## Proteins co-purifying with YFP-tagged PHD-finger protein PHD5 in Trypanosoma brucei bloodstream forms

PHD5 is a predicted chromatin reader of Trypanosoma brucei. It carries a PHD finger, a domain that often recognises methylated or unmodified histone H3 tails. The protein was tagged with YFP at its own locus in bloodstream-form parasites and immunoprecipitated with anti-GFP beads, and the result was compared with pull-downs from untagged parental cells.

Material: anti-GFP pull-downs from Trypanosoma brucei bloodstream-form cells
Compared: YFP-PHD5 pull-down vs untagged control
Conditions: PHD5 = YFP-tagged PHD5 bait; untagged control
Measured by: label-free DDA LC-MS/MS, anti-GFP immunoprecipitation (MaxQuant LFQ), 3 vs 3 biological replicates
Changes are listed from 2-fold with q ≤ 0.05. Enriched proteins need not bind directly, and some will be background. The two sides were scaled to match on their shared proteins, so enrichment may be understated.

Of 272 proteins compared, 2 were enriched.

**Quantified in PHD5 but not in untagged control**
Tb11.02.3650 (N-acetyltransferase domain-containing protein) [Q385I1]: 3/3 replicates; Tb11.02.0880 (Ubiquitin-protein ligase) [Q386H2]: 3/3 replicates.

Proteins that copurify specifically include an N-acetyltransferase-domain protein and a ubiquitin-protein ligase. Each was detected only in the tagged pull-downs, so these are candidate partners rather than quantified enrichments.